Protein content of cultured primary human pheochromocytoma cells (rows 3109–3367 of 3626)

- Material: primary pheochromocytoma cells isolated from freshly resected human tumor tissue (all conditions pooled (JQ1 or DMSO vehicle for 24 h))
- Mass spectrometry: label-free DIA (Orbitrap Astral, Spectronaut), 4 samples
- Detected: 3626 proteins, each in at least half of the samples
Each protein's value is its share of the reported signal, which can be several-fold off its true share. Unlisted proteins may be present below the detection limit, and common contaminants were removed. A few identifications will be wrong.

3109. RAB12 – Ras-related protein Rab-12 [Q6IQ22] | 26 ppm
3110. PGGT1B – Geranylgeranyl transferase type-1 subunit beta [P53609] | 26 ppm
3111. CNBP – CCHC-type zinc finger nucleic acid binding protein [P62633] | 26 ppm
3112. GOLPH3 – Golgi phosphoprotein 3 [Q9H4A6] | 26 ppm
3113. ENPP4 – Bis(5'-adenosyl)-triphosphatase ENPP4 [Q9Y6X5] | 26 ppm
3114. PCMTD1 – Protein-L-isoaspartate O-methyltransferase domain-containing protein 1 [Q96MG8] | 26 ppm
3115. BORCS5 – BLOC-1-related complex subunit 5 [Q969J3] | 26 ppm
3116. SLC4A2 – Anion exchange protein 2 [P04920] | 26 ppm
3117. NUP35 – Nucleoporin NUP35 [Q8NFH5] | 26 ppm
3118. SYN3 – Synapsin-3 [O14994] | 26 ppm
3119. ABCD1 – ATP-binding cassette sub-family D member 1 [P33897] | 25 ppm
3120. ZNF512 – Zinc finger protein 512 [Q96ME7] | 25 ppm
3121. DNAJC6 – Auxilin [O75061] | 25 ppm
3122. SNF8 – Vacuolar-sorting protein SNF8 [Q96H20] | 25 ppm
3123. RWDD4 – RWD domain-containing protein 4 [Q6NW29] | 25 ppm
3124. UCHL3 – Ubiquitin carboxyl-terminal hydrolase isozyme L3 [P15374] | 25 ppm
3125. NGLY1 – Peptide-N(4)-(N-acetyl-beta-glucosaminyl)asparagine amidase [Q96IV0] | 25 ppm
3126. DCN – Decorin [P07585] | 25 ppm
3127. TRMT6 – tRNA (adenine(58)-N(1))-methyltransferase non-catalytic subunit TRM6 [Q9UJA5] | 25 ppm
3128. COMT – Catechol O-methyltransferase [P21964] | 25 ppm
3129. SFXN5 – Sideroflexin-5 [Q8TD22] | 25 ppm
3130. CCDC9 – Coiled-coil domain-containing protein 9 [Q9Y3X0] | 25 ppm
3131. HIKESHI – Protein Hikeshi [Q53FT3] | 25 ppm
3132. SLC12A2 – Solute carrier family 12 member 2 [P55011] | 25 ppm
3133. NCOA7 – Nuclear receptor coactivator 7 [Q8NI08] | 25 ppm
3134. MTPAP – Poly(A) RNA polymerase, mitochondrial [Q9NVV4] | 25 ppm
3135. TIMM10B – Mitochondrial import inner membrane translocase subunit Tim10 B [Q9Y5J6] | 25 ppm
3136. F13A1 – Coagulation factor XIII A chain [P00488] | 25 ppm
3137. EML6 – Echinoderm microtubule-associated protein-like 6 [Q6ZMW3] | 25 ppm
3138. USP4 – Ubiquitin carboxyl-terminal hydrolase 4 [Q13107] | 25 ppm
3139. CUL2 – Cullin-2 [Q13617] | 25 ppm
3140. GOLGA3 – Golgin subfamily A member 3 [Q08378] | 25 ppm
3141. SLC6A17 – Sodium-dependent neutral amino acid transporter SLC6A17 [Q9H1V8] | 25 ppm
3142. SMAP – Small acidic protein [O00193] | 25 ppm
3143. PSMD9 – 26S proteasome non-ATPase regulatory subunit 9 [O00233] | 25 ppm
3144. ZBTB20 – Zinc finger and BTB domain-containing protein 20 [Q9HC78] | 25 ppm
3145. IGFBP5 – Insulin-like growth factor-binding protein 5 [P24593] | 25 ppm
3146. PHYHIP – Phytanoyl-CoA hydroxylase-interacting protein [Q92561] | 25 ppm
3147. COL5A1 – Collagen alpha-1(V) chain [P20908] | 25 ppm
3148. STAM2 – Signal transducing adapter molecule 2 [O75886] | 25 ppm
3149. OTUD7B/OTUD7A – OTU domain-containing protein 7B [Q6GQQ9] | 25 ppm
3150. EPN3 – Epsin-3 [Q9H201] | 25 ppm
3151. THSD7A – Thrombospondin type-1 domain-containing protein 7A [Q9UPZ6] | 25 ppm
3152. PPP2R5D – Serine/threonine-protein phosphatase 2A 56 kDa regulatory subunit delta isoform [Q14738] | 25 ppm
3153. FARP1 – FERM, ARHGEF and pleckstrin domain-containing protein 1 [Q9Y4F1] | 24 ppm
3154. DCUN1D1 – DCN1-like protein 1 [Q96GG9] | 24 ppm
3155. TRIM3 – Tripartite motif-containing protein 3 [O75382] | 24 ppm
3156. ANKMY2 – Ankyrin repeat and MYND domain-containing protein 2 [Q8IV38] | 24 ppm
3157. CARTPT – Cocaine- and amphetamine-regulated transcript protein [Q16568] | 24 ppm
3158. PPP1R21 – Protein phosphatase 1 regulatory subunit 21 [Q6ZMI0] | 24 ppm
3159. RPTOR – Regulatory-associated protein of mTOR [Q8N122] | 24 ppm
3160. TOX3/TOX4/TOX – TOX high mobility group box family member 3 [O15405] | 24 ppm
3161. DGLUCY – D-glutamate cyclase, mitochondrial [Q7Z3D6] | 24 ppm
3162. INTS9 – Integrator complex subunit 9 [Q9NV88] | 24 ppm
3163. RAB33B – Ras-related protein Rab-33B [Q9H082] | 24 ppm
3164. COG2 – Conserved oligomeric Golgi complex subunit 2 [Q14746] | 24 ppm
3165. PRKACB – cAMP-dependent protein kinase catalytic subunit beta [P22694] | 24 ppm
3166. RANBP6 – Ran-binding protein 6 [O60518] | 24 ppm
3167. SEPHS2 – Selenide, water dikinase 2 [Q99611] | 24 ppm
3168. MMAA – Methylmalonic aciduria type A protein, mitochondrial [Q8IVH4] | 24 ppm
3169. CGGBP1 – CGG triplet repeat-binding protein 1 [Q9UFW8] | 24 ppm
3170. EXOSC6 – Exosome complex component MTR3 [Q5RKV6] | 24 ppm
3171. NUP58 – Nucleoporin p58/p45 [Q9BVL2] | 24 ppm
3172. DRG1 – Developmentally-regulated GTP-binding protein 1 [Q9Y295] | 24 ppm
3173. ATG7 – Ubiquitin-like modifier-activating enzyme ATG7 [O95352] | 24 ppm
3174. ABCB8 – Mitochondrial potassium channel ATP-binding subunit [Q9NUT2] | 24 ppm
3175. COG8 – Conserved oligomeric Golgi complex subunit 8 [Q96MW5] | 24 ppm
3176. PRKG1 – cGMP-dependent protein kinase 1 [Q13976] | 24 ppm
3177. WDR47 – WD repeat-containing protein 47 [O94967] | 24 ppm
3178. ALKBH5 – RNA demethylase ALKBH5 [Q6P6C2] | 24 ppm
3179. GDA – Guanine deaminase [Q9Y2T3] | 24 ppm
3180. STX5 – Syntaxin-5 [Q13190] | 24 ppm
3181. PCOLCE – Procollagen C-endopeptidase enhancer 1 [Q15113] | 24 ppm
3182. CCDC134 – Coiled-coil domain-containing protein 134 [Q9H6E4] | 24 ppm
3183. MTHFD2L – Bifunctional methylenetetrahydrofolate dehydrogenase/cyclohydrolase 2, mitochondrial [Q9H903] | 24 ppm
3184. EXOSC9 – Exosome complex component RRP45 [Q06265] | 24 ppm
3185. STK39 – STE20/SPS1-related proline-alanine-rich protein kinase [Q9UEW8] | 24 ppm
3186. RHBDF1 – Inactive rhomboid protein 1 [Q96CC6] | 24 ppm
3187. COMMD10 – COMM domain-containing protein 10 [Q9Y6G5] | 24 ppm
3188. TUBGCP3 – Gamma-tubulin complex component 3 [Q96CW5] | 24 ppm
3189. AAMDC – Mth938 domain-containing protein [Q9H7C9] | 23 ppm
3190. RPA1 – Replication protein A 70 kDa DNA-binding subunit [P27694] | 23 ppm
3191. INPP5A – Inositol polyphosphate-5-phosphatase A [Q14642] | 23 ppm
3192. C17orf75 – Protein Njmu-R1 [Q9HAS0] | 23 ppm
3193. POMC – Pro-opiomelanocortin [P01189] | 23 ppm
3194. TNKS1BP1 – 182 kDa tankyrase-1-binding protein [Q9C0C2] | 23 ppm
3195. TBC1D8B – TBC1 domain family member 8B [Q0IIM8] | 23 ppm
3196. MRPL39 – Large ribosomal subunit protein mL39 [Q9NYK5] | 23 ppm
3197. ARMCX1 – Armadillo repeat-containing X-linked protein 1 [Q9P291] | 23 ppm
3198. TMEM245 – Transmembrane protein 245 [Q9H330] | 23 ppm
3199. DHTKD1 – 2-oxoadipate dehydrogenase complex component E1 [Q96HY7] | 23 ppm
3200. RAB6B – Ras-related protein Rab-6B [Q9NRW1] | 23 ppm
3201. ARHGAP35 – Rho GTPase-activating protein 35 [Q9NRY4] | 23 ppm
3202. RABEP2 – Rab GTPase-binding effector protein 2 [Q9H5N1] | 23 ppm
3203. TGFBR3 – Transforming growth factor beta receptor type 3 [Q03167] | 23 ppm
3204. SLC9A6 – Sodium/hydrogen exchanger 6 [Q92581] | 23 ppm
3205. SH3GLB1 – Endophilin-B1 [Q9Y371] | 23 ppm
3206. EXOSC4 – Exosome complex component RRP41 [Q9NPD3] | 23 ppm
3207. MBD3 – Methyl-CpG-binding domain protein 3 [O95983] | 23 ppm
3208. PUM2 – Pumilio homolog 2 [Q8TB72] | 23 ppm
3209. KIF3B – Kinesin-like protein KIF3B [O15066] | 23 ppm
3210. EFHD1 – EF-hand domain-containing protein D1 [Q9BUP0] | 23 ppm
3211. NCBP1 – Nuclear cap-binding protein subunit 1 [Q09161] | 23 ppm
3212. STX17 – Syntaxin-17 [P56962] | 23 ppm
3213. NUDCD2 – NudC domain-containing protein 2 [Q8WVJ2] | 23 ppm
3214. SPRYD3 – SPRY domain-containing protein 3 [Q8NCJ5] | 23 ppm
3215. SLC12A7 – Solute carrier family 12 member 7 [Q9Y666] | 23 ppm
3216. TRIM56 – E3 ubiquitin-protein ligase TRIM56 [Q9BRZ2] | 23 ppm
3217. NLGN2 – Neuroligin-2 [Q8NFZ4] | 23 ppm
3218. ELMO3 – Engulfment and cell motility protein 3 [Q96BJ8] | 23 ppm
3219. TAP2 – Antigen peptide transporter 2 [Q03519] | 23 ppm
3220. VASP – Vasodilator-stimulated phosphoprotein [P50552] | 23 ppm
3221. FHIP2A – FHF complex subunit HOOK interacting protein 2A [Q5W0V3] | 23 ppm
3222. FYTTD1 – UAP56-interacting factor [Q96QD9] | 23 ppm
3223. PI4KB – Phosphatidylinositol 4-kinase beta [Q9UBF8] | 23 ppm
3224. PACS2 – Phosphofurin acidic cluster sorting protein 2 [Q86VP3] | 23 ppm
3225. TMEM263 – Transmembrane protein 263 [Q8WUH6] | 23 ppm
3226. ISCA1 – Iron-sulfur cluster assembly 1 homolog, mitochondrial [Q9BUE6] | 23 ppm
3227. RP2 – Protein XRP2 [O75695] | 23 ppm
3228. SEC14L2 – SEC14-like protein 2 [O76054] | 23 ppm
3229. TMTC3 – Protein O-mannosyl-transferase TMTC3 [Q6ZXV5] | 22 ppm
3230. MAT1A – S-adenosylmethionine synthase isoform type-1 [Q00266] | 22 ppm, detected in 2 of 4
3231. IFT22 – Intraflagellar transport protein 22 homolog [Q9H7X7] | 22 ppm
3232. BORCS6 – BLOC-1-related complex subunit 6 [Q96GS4] | 22 ppm
3233. SLC18A2 – Synaptic vesicular amine transporter [Q05940] | 22 ppm
3234. GOLPH3L – Golgi phosphoprotein 3-like [Q9H4A5] | 22 ppm
3235. AKTIP – AKT-interacting protein [Q9H8T0] | 22 ppm
3236. AKAP10 – A-kinase anchor protein 10, mitochondrial [O43572] | 22 ppm
3237. WTAP – Pre-mRNA-splicing regulator WTAP [Q15007] | 22 ppm
3238. TMEM106B – Transmembrane protein 106B [Q9NUM4] | 22 ppm
3239. COG1 – Conserved oligomeric Golgi complex subunit 1 [Q8WTW3] | 22 ppm
3240. ATP6V0A2 – V-type proton ATPase 116 kDa subunit a 2 [Q9Y487] | 22 ppm
3241. CAMK1 – Calcium/calmodulin-dependent protein kinase type 1 [Q14012] | 22 ppm
3242. TMEM63C – Osmosensitive cation channel TMEM63C [Q9P1W3] | 22 ppm
3243. SLC33A1 – Acetyl-coenzyme A transporter 1 [O00400] | 22 ppm
3244. B3GNT2 – N-acetyllactosaminide beta-1,3-N-acetylglucosaminyltransferase 2 [Q9NY97] | 22 ppm
3245. NBL1 – Neuroblastoma suppressor of tumorigenicity 1 [P41271] | 22 ppm
3246. BRCC3 – Lys-63-specific deubiquitinase BRCC36 [P46736] | 22 ppm
3247. ATXN10 – Ataxin-10 [Q9UBB4] | 22 ppm
3248. NOVA2 – RNA-binding protein Nova-2 [Q9UNW9] | 22 ppm
3249. MAN1C1 – Mannosyl-oligosaccharide 1,2-alpha-mannosidase IC [Q9NR34] | 22 ppm
3250. GAS7 – Growth arrest-specific protein 7 [O60861] | 22 ppm
3251. AVL9 – Late secretory pathway protein AVL9 homolog [Q8NBF6] | 22 ppm
3252. LDLR – Low-density lipoprotein receptor [P01130] | 22 ppm
3253. CCNK – Cyclin-K [O75909] | 22 ppm
3254. DHX16 – Pre-mRNA-splicing factor ATP-dependent RNA helicase DHX16 [O60231] | 22 ppm
3255. CHID1 – Chitinase domain-containing protein 1 [Q9BWS9] | 22 ppm
3256. SLC44A1 – Choline transporter-like protein 1 [Q8WWI5] | 22 ppm
3257. SRP14 – Signal recognition particle 14 kDa protein [P37108] | 22 ppm
3258. SKIC2 – Superkiller complex protein 2 [Q15477] | 22 ppm
3259. TRIM32 – E3 ubiquitin-protein ligase TRIM32 [Q13049] | 22 ppm
3260. SIL1 – Nucleotide exchange factor SIL1 [Q9H173] | 22 ppm
3261. PNPLA6 – Patatin-like phospholipase domain-containing protein 6 [Q8IY17] | 22 ppm
3262. FKBP14 – Peptidyl-prolyl cis-trans isomerase FKBP14 [Q9NWM8] | 22 ppm
3263. CARM1 – Histone-arginine methyltransferase CARM1 [Q86X55] | 22 ppm
3264. GSK3A – Glycogen synthase kinase-3 alpha [P49840] | 22 ppm
3265. DNAJC9 – DnaJ homolog subfamily C member 9 [Q8WXX5] | 22 ppm
3266. DCC – Netrin receptor DCC [P43146] | 22 ppm
3267. STRN4 – Striatin-4 [Q9NRL3] | 22 ppm
3268. UBL3 – Ubiquitin-like protein 3 [O95164] | 22 ppm
3269. PSAT1 – Phosphoserine aminotransferase [Q9Y617] | 21 ppm
3270. TMEM9B – Transmembrane protein 9B [Q9NQ34] | 21 ppm
3271. MIOS – GATOR2 complex protein MIOS [Q9NXC5] | 21 ppm
3272. PTPRG – Receptor-type tyrosine-protein phosphatase gamma [P23470] | 21 ppm
3273. HTRA1 – Serine protease HTRA1 [Q92743] | 21 ppm
3274. LARP7 – La-related protein 7 [Q4G0J3] | 21 ppm
3275. FKBP15 – FK506-binding protein 15 [Q5T1M5] | 21 ppm
3276. STAT5B – Signal transducer and activator of transcription 5B [P51692] | 21 ppm
3277. PTBP2 – Polypyrimidine tract-binding protein 2 [Q9UKA9] | 21 ppm
3278. TFIP11 – Tuftelin-interacting protein 11 [Q9UBB9] | 21 ppm
3279. SUN1 – SUN domain-containing protein 1 [O94901] | 21 ppm
3280. PPP2R5B – Serine/threonine-protein phosphatase 2A 56 kDa regulatory subunit beta isoform [Q15173] | 21 ppm
3281. HACL1 – 2-hydroxyacyl-CoA lyase 1 [Q9UJ83] | 21 ppm
3282. STK25 – Serine/threonine-protein kinase 25 [O00506] | 21 ppm
3283. AMT – Aminomethyltransferase, mitochondrial [P48728] | 21 ppm
3284. ASPSCR1 – Tether containing UBX domain for GLUT4 [Q9BZE9] | 21 ppm
3285. EPM2AIP1 – EPM2A-interacting protein 1 [Q7L775] | 21 ppm
3286. STAT6 – Signal transducer and activator of transcription 6 [P42226] | 21 ppm
3287. IPO8 – Importin-8 [O15397] | 21 ppm, detected in 3 of 4
3288. USE1 – Vesicle transport protein USE1 [Q9NZ43] | 21 ppm
3289. P4HA2 – Prolyl 4-hydroxylase subunit alpha-2 [O15460] | 21 ppm
3290. WASHC2A/WASHC2C – WASH complex subunit 2A [Q641Q2] | 21 ppm
3291. ALG5 – Dolichyl-phosphate beta-glucosyltransferase [Q9Y673] | 21 ppm
3292. AIF1L – Allograft inflammatory factor 1-like [Q9BQI0] | 21 ppm
3293. NRP1 – Neuropilin-1 [O14786] | 21 ppm
3294. BSN – Protein bassoon [Q9UPA5] | 21 ppm
3295. EIF4E2 – Eukaryotic translation initiation factor 4E type 2 [O60573] | 21 ppm
3296. DCLK2 – Serine/threonine-protein kinase DCLK2 [Q8N568] | 21 ppm
3297. RAB9A – Ras-related protein Rab-9A [P51151] | 21 ppm
3298. STMN3 – Stathmin-3 [Q9NZ72] | 21 ppm
3299. INTS13 – Integrator complex subunit 13 [Q9NVM9] | 21 ppm
3300. PPFIA1 – Liprin-alpha-1 [Q13136] | 21 ppm
3301. LSM14B – Protein LSM14 homolog B [Q9BX40] | 21 ppm
3302. CTNND2 – Catenin delta-2 [Q9UQB3] | 20 ppm
3303. MRAS – Ras-related protein M-Ras [O14807] | 20 ppm
3304. LRRC40 – Leucine-rich repeat-containing protein 40 [Q9H9A6] | 20 ppm
3305. SRGAP2 – SLIT-ROBO Rho GTPase-activating protein 2 [O75044] | 20 ppm
3306. SERPINF1 – Pigment epithelium-derived factor [P36955] | 20 ppm
3307. SSBP1 – Single-stranded DNA-binding protein, mitochondrial [Q04837] | 20 ppm
3308. THOC6 – THO complex subunit 6 [Q86W42] | 20 ppm
3309. CHAT – Choline O-acetyltransferase [P28329] | 20 ppm
3310. USP46 – Ubiquitin carboxyl-terminal hydrolase 46 [P62068] | 20 ppm
3311. SUGP1 – SURP and G-patch domain-containing protein 1 [Q8IWZ8] | 20 ppm
3312. SGIP1 – SH3-containing GRB2-like protein 3-interacting protein 1 [Q9BQI5] | 20 ppm
3313. GIPC1 – PDZ domain-containing protein GIPC1 [O14908] | 20 ppm
3314. UPRT – Uracil phosphoribosyltransferase homolog [Q96BW1] | 20 ppm
3315. MAGED1 – Melanoma-associated antigen D1 [Q9Y5V3] | 20 ppm
3316. NIT1 – Deaminated glutathione amidase [Q86X76] | 20 ppm
3317. FAM114A1 – Protein NOXP20 [Q8IWE2] | 20 ppm
3318. SPRYD4 – SPRY domain-containing protein 4 [Q8WW59] | 20 ppm
3319. P3H1 – Prolyl 3-hydroxylase 1 [Q32P28] | 20 ppm
3320. GK/GK3 – Glycerol kinase [P32189] | 20 ppm
3321. CDKN2AIP – CDKN2A-interacting protein [Q9NXV6] | 20 ppm
3322. GID8 – Glucose-induced degradation protein 8 homolog [Q9NWU2] | 20 ppm
3323. MMS19 – MMS19 nucleotide excision repair protein homolog [Q96T76] | 20 ppm
3324. FST – Follistatin [P19883] | 20 ppm
3325. ABHD10 – Palmitoyl-protein thioesterase ABHD10, mitochondrial [Q9NUJ1] | 20 ppm
3326. PRPF38B – Pre-mRNA-splicing factor 38B [Q5VTL8] | 20 ppm
3327. PSG1 – Pregnancy-specific beta-1-glycoprotein 1 [P11464] | 20 ppm
3328. PPP1R9A – Neurabin-1 [Q9ULJ8] | 20 ppm
3329. CSAD – Cysteine sulfinic acid decarboxylase [Q9Y600] | 20 ppm
3330. BRD3 – Bromodomain-containing protein 3 [Q15059] | 20 ppm
3331. ZC3H11A – Zinc finger CCCH domain-containing protein 11A [O75152] | 20 ppm
3332. SCAF4 – SR-related and CTD-associated factor 4 [O95104] | 20 ppm
3333. TBC1D10A – TBC1 domain family member 10A [Q9BXI6] | 20 ppm
3334. UBE2G2 – Ubiquitin-conjugating enzyme E2 G2 [P60604] | 20 ppm
3335. VPS39 – Vam6/Vps39-like protein [Q96JC1] | 20 ppm
3336. BCL2L13 – Bcl-2-like protein 13 [Q9BXK5] | 20 ppm
3337. LRG1 – Leucine-rich alpha-2-glycoprotein [P02750] | 20 ppm
3338. SDF2L1 – Stromal cell-derived factor 2-like protein 1 [Q9HCN8] | 20 ppm
3339. ACOT13 – Acyl-coenzyme A thioesterase 13 [Q9NPJ3] | 20 ppm
3340. FAM98B – Protein FAM98B [Q52LJ0] | 20 ppm
3341. NEFH – Neurofilament heavy polypeptide [P12036] | 19 ppm
3342. POLR2C – DNA-directed RNA polymerase II subunit RPB3 [P19387] | 19 ppm
3343. COG3 – Conserved oligomeric Golgi complex subunit 3 [Q96JB2] | 19 ppm
3344. DERL2 – Derlin-2 [Q9GZP9] | 19 ppm
3345. RRP9 – U3 small nucleolar RNA-interacting protein 2 [O43818] | 19 ppm
3346. FHIT – Bis(5'-adenosyl)-triphosphatase [P49789] | 19 ppm
3347. ADCY9 – Adenylate cyclase type 9 [O60503] | 19 ppm
3348. ZCCHC8 – Zinc finger CCHC domain-containing protein 8 [Q6NZY4] | 19 ppm
3349. TAF15 – TATA-binding protein-associated factor 2N [Q92804] | 19 ppm
3350. COX6C – Cytochrome c oxidase subunit 6C [P09669] | 19 ppm
3351. DIRAS2 – GTP-binding protein Di-Ras2 [Q96HU8] | 19 ppm
3352. PLP1 – Myelin proteolipid protein [P60201] | 19 ppm
3353. SIRPA/SIRPB1/SIRPG – Tyrosine-protein phosphatase non-receptor type substrate 1 [P78324] | 19 ppm
3354. PUS7 – Pseudouridylate synthase 7 homolog [Q96PZ0] | 19 ppm
3355. PRKAR1B – cAMP-dependent protein kinase type I-beta regulatory subunit [P31321] | 19 ppm
3356. MAGEE1 – Melanoma-associated antigen E1 [Q9HCI5] | 19 ppm
3357. TGFB3 – Transforming growth factor beta-3 proprotein [P10600] | 19 ppm
3358. COX15 – Heme A synthase COX15 [Q7KZN9] | 19 ppm
3359. LCLAT1 – Lysocardiolipin acyltransferase 1 [Q6UWP7] | 19 ppm
3360. OSBPL2 – Oxysterol-binding protein-related protein 2 [Q9H1P3] | 19 ppm
3361. PPBP – Platelet basic protein [P02775] | 19 ppm
3362. TPD52L1 – Tumor protein D53 [Q16890] | 19 ppm
3363. CFH – Complement factor H [P08603] | 19 ppm
3364. MEST – Mesoderm-specific transcript homolog protein [Q5EB52] | 19 ppm
3365. MPPED2 – Metallophosphoesterase MPPED2 [Q15777] | 19 ppm
3366. SEC24A – Protein transport protein Sec24A [O95486] | 19 ppm
3367. OSBPL6 – Oxysterol-binding protein-related protein 6 [Q9BZF3] | 19 ppm